Mus musculus Znf219, Zinc finger protein 219

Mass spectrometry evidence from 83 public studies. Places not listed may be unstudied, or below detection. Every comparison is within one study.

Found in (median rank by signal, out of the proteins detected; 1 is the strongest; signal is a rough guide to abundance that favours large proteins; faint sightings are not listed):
quadriceps muscle [no. 520 of 4000 (1 study)]
induced regulatory T cells [no. 910 of 3800 (1 study)]
retinal progenitor cells [no. 1500 of 4700 (1 study)]
ovary [no. 2000 of 7900 (1 study)]
neural stem cells [no. 1800 of 6200 (2 studies, 1500 to 2000)]
intestinal crypts [no. 1500 of 4100 (1 study)]
CGR8 cells [no. 1900 of 6000 (1 study)]
retina [no. 2800 of 6700 (4 studies, 2100 to 3800)]
head [no. 2700 of 5800 (1 study)]
mast cells [no. 3000 of 6600 (1 study)]
posterior presomitic mesoderm [no. 3200 of 7400 (1 study)]
spinal cord stem cell cultures [no. 2700 of 4900 (1 study)]
inhibitory forebrain neurons [no. 2300 of 3800 (1 study)]
embryonic cerebral cortex [no. 2800 of 5300 (1 study)]
embryonic stem cells [no. 2800 of 5000 (18 studies, middle half 2200 to 3100)]
anterior presomitic mesoderm [no. 3500 of 7500 (1 study)]
hepatoma cells [no. 3800 of 8600 (1 study)]
embryo head [no. 3600 of 7400 (1 study)]
somites [no. 3800 of 7500 (1 study)]
embryo [no. 3300 of 5700 (1 study)]
spermatogonia [no. 3800 of 7300 (1 study)]
cerebellum [no. 3600 of 6200 (2 studies, 3000 to 4200)]
spinal cord neural stem cells [no. 3400 of 5400 (1 study)]
testis [no. 4400 of 8900 (2 studies, 3400 to 5300)]
gastruloids [no. 3400 of 5000 (1 study)]
mIMCD-3 cells [no. 3300 of 4700 (1 study)]
distal colon [no. 3700 of 6000 (1 study)]
CD8+ T cells [no. 4100 of 6800 (1 study)]
thymus [no. 4400 of 7900 (2 studies, 3700 to 5000)]
E0771 cells [no. 3800 of 6000 (1 study)]
pluripotent stem cells [no. 4200 of 7000 (1 study)]
astrocytes [no. 4100 of 6200 (1 study)]
T cells [no. 4100 of 6100 (1 study)]
J774A.1 cells [no. 4100 of 5900 (1 study)]
ileum [no. 4200 of 6100 (1 study)]
MH22a cells [no. 4300 of 6300 (1 study)]
glomeruli [no. 5500 of 9700 (1 study)]
Hepa 1-6 cells [no. 5000 of 7800 (1 study)]
colon epithelial cells [no. 4900 of 7300 (2 studies, 4500 to 5200)]
blood progenitor cells [no. 5200 of 8300 (1 study)]
brain [no. 6900 of 11000 (1 study)]

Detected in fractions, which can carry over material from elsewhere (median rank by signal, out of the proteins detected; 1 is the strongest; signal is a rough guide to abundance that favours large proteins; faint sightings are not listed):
pluripotent stem cells, chromatin [no. 720 of 5600 (1 study)]
embryonic stem cells, nucleus [no. 940 of 6700 (1 study)]
embryonic stem cells, chromatin [no. 740 of 3400 (4 studies, 450 to 1000)]
embryonic stem cells, nuclear extract [no. 860 of 3800 (1 study)]
early differentiated embryonic stem cells, chromatin [no. 970 of 4200 (1 study)]
epiblast stem cells, chromatin [no. 1200 of 4000 (1 study)]

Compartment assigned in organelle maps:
nucleus, including nuclear pore complex [cortical neurons]
nuclear pore complex/nuclear [primary neurons]
nucleus [liver]

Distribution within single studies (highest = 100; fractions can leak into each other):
fractions of neural stem cells: nucleus 100, whole 31, cytosol 8

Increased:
Acly shRNA knockdown vs control — mouse C3H10T1/2 cells — 2.2-fold (n=3)
FOXK1 overexpression vs empty vector, both activated with CD3/CD28 for 48 h — primary CD4+ T cells from mice transduced with a Foxk1 vector vs primary CD4+ T cells from mice transduced with an empty vector — 1.8-fold (n=4)
CD3/CD28 stimulation for 48 h vs not stimulated, Foxk1 knockout — CD8+ T cells from wild-type mice — 2.1-fold (n=4)
epiblast-like cells (48 h differentiation) vs naive embryonic stem cells, both wild type — epiblast-like cells differentiated for 48 h from mouse J1 embryonic stem cells vs naive mouse J1 embryonic stem cells cultured in 2i/LIF — 1.5-fold (n=3)
osmotic stress (sucrose 450 mosm/L, 24 h) vs control medium, both Bpgm knockdown — mouse embryonic fibroblast (MEF) cells — 1.6-fold (n=5)
Navitoclax vs vehicle in cerulein-induced acute pancreatitis — pancreas of mice — quantified only in AP + Navitoclax (n=6)

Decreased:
day 3 vs day 0 of reprogramming, CYLD-deficient — mouse embryonic fibroblasts and early iPSC colonies during reprogramming with Yamanaka factors — 1.9-fold (n=3)
IL-4 and IL-33 vs untreated — cultured primary mouse mast cells — 1.5-fold (n=4)
IgE, IL-4 and IL-33 vs untreated — cultured primary mouse mast cells — 1.8-fold (n=4)
imiquimod with vehicle gel vs vehicle gel only — back skin of adult mice — 1.7-fold (n=6)
zygotene vs leptotene spermatocytes — sorted male germ cells from mouse testis — 1.9-fold (n=3)
4 weeks vs 1 week of age — spleen of C57BL/6J mice — 2.2-fold (n=10)
IL-1β and IL-23 (psoriatic) vs IL-7 alone (homeostatic) — in vitro-expanded IL-17-producing γδ T cells from mouse lymph nodes — 1.7-fold (n=12)

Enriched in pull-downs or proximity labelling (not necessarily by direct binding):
Mta2-GFP pull-down vs untagged control pull-down — anti-GFP pull-downs from nuclear extracts of mouse E14 embryonic stem cells — 60-fold (n=3, technical repeats)
Mta2-GFP pull-down vs untagged control pull-down, both after Mbd3 deletion — anti-GFP pull-downs from nuclear extracts of mouse E14 embryonic stem cells — 96-fold (n=3, technical repeats)
Mta3-FLAG pull-down vs untagged control pull-down — anti-FLAG pull-downs from nuclear extracts of mouse E14 embryonic stem cells — 120-fold (n=3, technical repeats)
wild-type Morc3-3xFLAG rescue pull-down vs untagged control pull-down — anti-FLAG pull-downs from crosslinked chromatin of mouse embryonic stem cells — quantified only in Morc3 wt rescue (n=3)
biotin-MBD2a pull-down vs control pull-down — streptavidin pull-downs from nuclear extracts of mouse embryonic stem cells — 1900-fold (n=3)
wild-type HDAC1-Flag pull-down vs no-rescue control pull-down — anti-FLAG pull-downs from Hdac1/2 double-knockout mouse embryonic stem cells — quantified only in HDAC1 WT (n=4)
MBD3-3xFLAG pull-down vs untagged control pull-down — anti-FLAG pull-downs from nuclear extract of mouse epiblast stem cells — 28-fold (n=3)

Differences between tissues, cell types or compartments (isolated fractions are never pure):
nuclear extract vs cytosolic fraction — fractions of E14 mouse embryonic stem cells — quantified only in Nuclear extract (n=2)
RFP-positive vs reporter-negative cells — FACS-sorted cells from mouse embryonic stem cell-derived gastruloids — 1.9-fold lower (n=3)
kidney vs liver, ZT4 — Mus musculus nuclear extract — 1.5-fold lower (n=3)
lung vs liver, ZT7 — Mus musculus nuclear extract — 3-fold lower (n=3)
nucleus vs whole cell input — mouse neural stem cells — 3.2-fold higher (n=4)
nucleus vs cytosol — mouse neural stem cells — 12-fold higher (n=4)

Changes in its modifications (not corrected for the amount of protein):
S688 phosphorylation (Q6IQX8): JAK2 V617F vs wild-type JAK2, both untreated — mouse Ba/F3 pro-B cells expressing JAK2 — 2-fold lower (n=4)
S688 phosphorylation (Q6IQX8): 72 h of epiblast-like cell induction vs untreated — mouse embryonic stem cells (E14TG2a) differentiated towards epiblast-like cells — quantified only in 0 min (n=4)
S688 phosphorylation (Q6IQX8): long-acting glucagon analogue vs vehicle, chow diet — liver of mice — 1.6-fold higher (n=4)
S702 phosphorylation (Q6IQX8): JAK2 V617F vs wild-type JAK2, both untreated — mouse Ba/F3 pro-B cells expressing JAK2 — 1.5-fold lower (n=4)
S702 phosphorylation (Q6IQX8): quizartinib (24 h) vs untreated — mouse Ba/F3 cells expressing FLT3-ITD with the insertion in the juxtamembrane domain — 1.6-fold higher (n=4)
S710 phosphorylation (Q6IQX8): JAK2 V617F vs wild-type JAK2, both untreated — mouse Ba/F3 pro-B cells expressing JAK2 — 1.6-fold lower (n=4)
S710 phosphorylation (Q6IQX8): EPO vs untreated, wild-type JAK2 — mouse Ba/F3 pro-B cells expressing JAK2 — 1.9-fold lower (n=4)
S710 phosphorylation (Q6IQX8): ruxolitinib and EPO vs EPO alone, wild-type JAK2 — mouse Ba/F3 pro-B cells expressing JAK2 — 2.1-fold higher (n=4)
S710 phosphorylation (Q6IQX8): quizartinib (24 h) vs untreated — mouse Ba/F3 cells expressing FLT3-ITD with the insertion in the juxtamembrane domain — 1.6-fold higher (n=4)
T699 phosphorylation (Q6IQX8): chronic insulin vs untreated, both insulin-stimulated — mouse 3T3-L1 adipocytes differentiated in culture — 1.6-fold higher (n=4)